## Danio rerio vps35l – VPS35 endosomal protein-sorting factor-like

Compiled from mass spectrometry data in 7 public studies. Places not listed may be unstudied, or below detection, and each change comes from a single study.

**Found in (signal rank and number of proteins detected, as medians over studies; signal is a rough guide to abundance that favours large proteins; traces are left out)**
- retina; #670 of 1300 (1 study)
- PAC2 cells; #1900 of 6400 (1 study)
- sperm; #1800 of 4700 (1 study)
- embryo; #3400 of 5700 (2 studies, 2100 to 4600)
- larva; #4200 of 6000 (1 study)
- larval trunk; #4800 of 6800 (1 study)